# Homo sapiens FCGR2A, Low affinity immunoglobulin gamma Fc region receptor II-a [P12318]

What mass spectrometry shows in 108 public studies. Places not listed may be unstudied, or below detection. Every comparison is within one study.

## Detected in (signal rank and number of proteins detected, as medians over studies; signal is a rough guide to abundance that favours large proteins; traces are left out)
iPSC-derived macrophages — #700 of 5300 (3 studies, 660 to 2300)
blood neutrophils — #830 of 3900 (8 studies, middle half 650 to 1000)
bronchoalveolar lavage fluid — #610 of 2000 (3 studies, 560 to 820)
blood plasma — #420 of 840 (3 studies, 340 to 560)
cerebrospinal fluid — #540 of 1400 (4 studies, 360 to 640)
platelets — #860 of 3500 (5 studies, 510 to 1600)
MEG-01 cells — #1300 of 7300 (2 studies, 1300 to 1400)
iPSC-derived microglia — #1300 of 6500 (3 studies, 710 to 4600)
microglia — #1700 of 7200 (1 study)
urine — #1000 of 2100 (4 studies, 720 to 1500)
intermediate monocytes — #1600 of 4100 (1 study)
thoracic aorta — #2100 of 6800 (1 study)
craniopharyngioma — #1900 of 5300 (1 study)
K562 cells — #2300 of 7700 (7 studies, 1300 to 5000)
monocytes — #1500 of 3400 (2 studies, 1500 to 1600)
neutrophils — #1400 of 2700 (2 studies, 880 to 1900)
monocyte-derived macrophages — #2100 of 5700 (6 studies, 240 to 4400)
macrophages — #1800 of 3900 (1 study)
blood platelets — #1500 of 2600 (2 studies, 1100 to 1900)
blood — #1800 of 3400 (1 study)
circulating osteoprogenitor cells — #1700 of 2900 (1 study)
colorectal tumor — #3300 of 10000 (1 study)
skin — #2300 of 4700 (1 study)
MV4-11 cells — #2300 of 4300 (3 studies, 1100 to 3000)
3D bone model — #2000 of 3300 (1 study)
tumor-associated macrophages — #2400 of 4700 (2 studies, 1300 to 3500)
aortic valve — #2200 of 3800 (1 study)
THP-1 macrophages — #2400 of 4300 (2 studies, 1500 to 3300)
OCI-AML3 cells — #2800 of 5200 (2 studies, 1600 to 4000)
peripheral blood AML blasts — #3000 of 5500 (1 study)
peripheral blood leukemia cells — #3000 of 5500 (1 study)
HEL cells — #3100 of 5500 (1 study)
lung tumor — #2700 of 4100 (2 studies, 2300 to 3000)
pancreatic tumor — #3700 of 7600 (1 study)
THP-1 cells — #3400 of 6100 (6 studies, 2800 to 4700)
OCI-AML5 cells — #3300 of 5900 (1 study)
AML blasts — #3200 of 5000 (1 study)
ovarian tumor — #4200 of 8900 (1 study)
UT-7 cells — #3400 of 5900 (1 study)
high-grade glioma — #3000 of 4600 (1 study)
head and neck squamous cell carcinoma tumor — #4500 of 9200 (1 study)
MOLM-13 cells — #3800 of 5800 (1 study)
SKM-1 cells — #3900 of 6000 (1 study)
lung — #4800 of 8800 (1 study)
AML cells — #4200 of 6000 (1 study)
CD34+ hematopoietic stem/progenitor cells — #4500 of 7000 (1 study)
KBM-7 cells — #4900 of 7500 (1 study)
NALM-6 cells — #5100 of 8100 (1 study)
U937 cells — #4900 of 7300 (1 study)

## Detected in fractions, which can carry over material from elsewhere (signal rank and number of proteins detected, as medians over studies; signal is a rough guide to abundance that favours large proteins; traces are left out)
CD14+ monocytes, cell surface — #27 of 500 (1 study)
monocytes, cell surface — #60 of 500 (1 study)
BEL-1 cells, cell surface — #220 of 2300 (1 study)
THP-1 cells, cell surface — #110 of 540 (1 study)
SUP-B15 cells, cell surface — #250 of 2300 (1 study)
SEM cells, cell surface — #290 of 2400 (1 study)
KOPN-8 cells, cell surface — #300 of 2100 (1 study)
B-ALL cell lines, cell surface — #180 of 750 (1 study)
blood plasma, depleted of abundant proteins — #330 of 2200 (5 studies, 280 to 970)
ascites, extracellular vesicles — #390 of 2900 (1 study)
P493-6 cells, membranes — #410 of 2700 (1 study)
PLB-985 cells, extracellular vesicles (Homo sapiens with Aspergillus fumigatus) — #420 of 1500 (1 study)
PLB-985 cells, extracellular vesicles — #440 of 1500 (1 study)
REH cells, cell surface — #640 of 2300 (1 study)

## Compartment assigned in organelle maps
plasma membrane — THP-1 cells

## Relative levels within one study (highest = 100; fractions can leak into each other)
SUP-B15 cells cell surface 100, BEL-1 cells cell surface 99, SEM cells cell surface 90, KOPN-8 cells cell surface 80, down to BV-173 cells cell surface 8
TMD5 cells 100, Kasumi-10 cells 77, ALL-PO cells 74, COG-LL-355h cells 69, down to MOLT-16 cells 7

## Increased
leukocyte adhesion deficiency vs healthy, in purified blood neutrophil granulocytes from humans: 1.7× (n=3)
14 days on 2D polystyrene vs day 0, in CD34-positive hematopoietic stem cells from mobilized peripheral blood of healthy donors, expanded in vitro: 2.5× (n=4)
14 days on 3D PDMS scaffolds vs day 0, in CD34-positive hematopoietic stem cells from mobilized peripheral blood of healthy donors, expanded in vitro: 2.6× (n=4)
sodium butyrate plus IL-5 (5 days) vs undifferentiated, in human HL-60 clone 15 cells: 1.9× (n=4)
MYLIP knockdown vs non-targeting control, in lysosomes isolated by Lyso-IP from human K562 CRISPRi cells (total lysosomal extract): 1.3× (n=3)
ATP6V1E1 knockdown vs non-targeting control, in lysosomes isolated by Lyso-IP from human K562 CRISPRi cells (total lysosomal extract): 1.8× (n=3)
RUNX1 depletion vs control, in RNA-crosslinked protein interphase (OOPS) from human KU812 cells: 1.4× (n=3)
DOT1L inhibitor plus EZH2 inhibitor vs DMSO, in human OCI-Ly8 diffuse large B cell lymphoma cells: 1.7× (n=4)
CTCF degradation by IAA (48 h) vs untreated, in human SEM B-cell acute lymphoblastic leukemia cells carrying an auxin-inducible degron on CTCF: 1.5× (n=3)
DOT1L inhibitor plus EZH2 inhibitor vs DMSO, in human SU-DHL-6 diffuse large B cell lymphoma cells: 1.7× (n=4)
M1-like polarization (IFN-gamma + LPS) vs M0 macrophages, in PMA-differentiated human THP-1 macrophages: 2.1× (n=3)

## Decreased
IFNα2a vs untreated, in cell surface-enriched proteins from primary human CD14+ monocytes cultured overnight: 1.6× (n=5)
large cell neuroendocrine carcinoma vs adenocarcinoma, in early-stage non-small cell lung cancer tumours: 1.3× (n=10)
formalin-fixed paraffin-embedded vs fresh frozen preservation, in WHO grade I meningioma tumour tissue from patients: 2× (n=8)
interferon gamma (M1 polarisation) vs M-CSF-only control, in surface proteins of human monocyte-derived macrophages differentiated in culture from CD14+ blood monocytes: 2.7× (n=2)
interleukin-4 (M2a polarisation) vs M-CSF-only control, in surface proteins of human monocyte-derived macrophages differentiated in culture from CD14+ blood monocytes: 7.1× (n=2)
extracellular ORF8 (48 h) vs mock, in human monocyte-derived M1 macrophages (M-CSF differentiated, then LPS and IFN-γ for 2 days): 1.6× (n=3)

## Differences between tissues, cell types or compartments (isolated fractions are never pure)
low-density vs normal-density neutrophils, both from G-CSF-treated donors, in Homo sapiens: 20× lower (n=6)

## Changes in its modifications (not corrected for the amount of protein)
Y281 phosphotyrosine (P12318): CRP-XL (10 µg/ml, 5 min) vs resting, in washed blood platelets from healthy adult volunteers: 7× higher (n=5)
Y288 phosphorylation (P12318): imatinib-resistant ImR vs parental K562, both drug-free, in human K562 chronic myeloid leukemia cells and their imatinib-resistant derivative ImR: 1.9× lower (n=4)
Y304 phosphotyrosine (P12318): CRP-XL (10 µg/ml, 5 min) vs resting, in washed blood platelets from healthy adult volunteers: 1.8× lower (n=5)